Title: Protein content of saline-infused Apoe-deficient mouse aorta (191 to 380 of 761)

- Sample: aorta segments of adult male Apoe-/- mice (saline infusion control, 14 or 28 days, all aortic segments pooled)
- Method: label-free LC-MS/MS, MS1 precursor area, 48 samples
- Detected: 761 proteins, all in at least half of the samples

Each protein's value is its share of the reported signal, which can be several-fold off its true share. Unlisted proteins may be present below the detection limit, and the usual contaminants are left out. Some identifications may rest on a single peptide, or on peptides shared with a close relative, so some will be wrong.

191. S100a11: 0.058%
192. Eef2: 0.057%
193. Fkbp1a: 0.056%
194. Hadh: 0.055%
195. Acadm: 0.055%
196. Dbi: 0.055%
197. Efemp1: 0.055%
198. Eif5a: 0.055%
199. Clu: 0.054%
200. Vcp: 0.054%
201. Cavin3: 0.053%
202. Entpd2: 0.053%
203. Hnrnpl: 0.053%
204. Ogdh: 0.053%
205. Ces1c: 0.053%
206. Uqcrc2: 0.053%
207. Pawr: 0.053%
208. Gm9242: 0.052%
209. Ilk: 0.052%
210. Rplp1: 0.051%
211. Sh3bgrl: 0.051%
212. Cbr2: 0.051%
213. Fgb: 0.051%
214. Tubb4a: 0.051%
215. Blvrb: 0.051%
216. Uqcrb: 0.05%
217. Actr2: 0.05%
218. Cuta: 0.049%
219. Hspa9: 0.049%
220. Ighg1: 0.049%
221. Tuba1c: 0.049%
222. Rsu1: 0.049%
223. Cyb5r3: 0.048%
224. Hspe1: 0.048%
225. Tpm3: 0.048%
226. Rac1: 0.048%
227. Pdlim5: 0.048%
228. Idh2: 0.048%
229. Clic4: 0.047%
230. Gstm2: 0.047%
231. Uqcrfs1: 0.047%
232. Hsp90aa1: 0.046%
233. Gpx3: 0.046%
234. Fbn1: 0.046%
235. Capzb: 0.046%
236. Anxa3: 0.045%
237. Ldha: 0.045%
238. Ppp2r1a: 0.045%
239. Fga: 0.045%
240. Tpm2: 0.045%
241. Hnrnpk: 0.045%
242. Cyb5a: 0.044%
243. Pcbp1: 0.043%
244. Ak1: 0.043%
245. Atp5f1d: 0.043%
246. Idh3a: 0.042%
247. H1-0: 0.042%
248. Anxa11: 0.042%
249. Capza2: 0.042%
250. Serpina1d: 0.042%
251. Plg: 0.042%
252. Gnb1: 0.042%
253. Uba1: 0.042%
254. Pdia6: 0.041%
255. Parva: 0.041%
256. Tppp3: 0.041%
257. Cyc1: 0.04%
258. Coro1c: 0.04%
259. Slc4a1: 0.04%
260. Slmap: 0.04%
261. P06330: 0.04%
262. Prdx5: 0.04%
263. Rpsa: 0.04%
264. Vat1: 0.039%
265. Eml2: 0.039%
266. P03987: 0.039%
267. Serpinb6a: 0.039%
268. Idh1: 0.039%
269. Actr3: 0.038%
270. Ctsd: 0.038%
271. Acadvl: 0.038%
272. Ppp1cb: 0.038%
273. Ldb3: 0.038%
274. Pgd: 0.038%
275. Sdha: 0.038%
276. Pcmt1: 0.037%
277. Tes: 0.037%
278. Bpgm: 0.037%
279. Lasp1: 0.037%
280. Rhoa: 0.036%
281. Gdi1: 0.036%
282. Pdhb: 0.036%
283. Tpm4: 0.036%
284. Cttn: 0.036%
285. C3: 0.036%
286. Acsl1: 0.036%
287. Sptbn1: 0.035%
288. Dusp3: 0.035%
289. Sfxn3: 0.035%
290. Mustn1: 0.035%
291. Srsf3: 0.035%
292. Apoa2: 0.035%
293. Cspg4: 0.035%
294. Ctsb: 0.035%
295. Cstb: 0.035%
296. Cfd: 0.035%
297. Sgcb: 0.034%
298. Ckm: 0.034%
299. Des: 0.034%
300. Sucla2: 0.034%
301. Pkm: 0.034%
302. Psma5: 0.034%
303. Clic1: 0.033%
304. Tpt1: 0.033%
305. Cd81: 0.033%
306. Canx: 0.033%
307. Hmgb1: 0.033%
308. Echs1: 0.033%
309. Dpep1: 0.033%
310. Arpc2: 0.033%
311. Gnai2: 0.033%
312. Apoc1: 0.033%
313. B2m: 0.032%
314. Pura: 0.032%
315. Prdx3: 0.032%
316. Mtpn: 0.032%
317. Dag1: 0.032%
318. Nap1l1: 0.032%
319. Capg: 0.032%
320. Cfh: 0.032%
321. Atp5po: 0.032%
322. Ca1: 0.031%
323. Septin2: 0.031%
324. Taldo1: 0.031%
325. Inmt: 0.031%
326. Cat: 0.031%
327. Got2: 0.031%
328. Atox1: 0.031%
329. Nedd8: 0.03%
330. Nono: 0.03%
331. Atp5me: 0.03%
332. Cdc42: 0.03%
333. Hnrnpu: 0.03%
334. Esyt1: 0.03%
335. Niban1: 0.03%
336. Arpc3: 0.03%
337. Stip1: 0.03%
338. Mgp: 0.03%
339. Hnrnpa1: 0.03%
340. Fh: 0.03%
341. Cox6b1: 0.03%
342. Pnp: 0.029%
343. Idh3g: 0.029%
344. Sod2: 0.029%
345. Abhd14b: 0.029%
346. Gm20390: 0.029%
347. Rplp2: 0.029%
348. Dlst: 0.029%
349. Banf1: 0.029%
350. Cd47: 0.028%
351. Rps8: 0.028%
352. Dynll1: 0.028%
353. Lmnb1: 0.028%
354. Rpn2: 0.028%
355. Ehd4: 0.027%
356. Rab14: 0.027%
357. Apoh: 0.027%
358. Ephx1: 0.027%
359. Pdlim4: 0.027%
360. Ran: 0.027%
361. Akr1a1: 0.027%
362. Epb41l2: 0.027%
363. Pcx: 0.027%
364. Dld: 0.027%
365. Me1: 0.027%
366. S100a13: 0.027%
367. Psma1: 0.026%
368. Idh3b: 0.026%
369. Ddah2: 0.026%
370. Vdac2: 0.026%
371. Slc25a4: 0.026%
372. Map4: 0.025%
373. Myh10: 0.025%
374. Ckap4: 0.025%
375. Ucp1: 0.025%
376. Pdia4: 0.025%
377. Gatd3: 0.025%
378. Sgcd: 0.025%
379. Rack1: 0.025%
380. Enah: 0.025%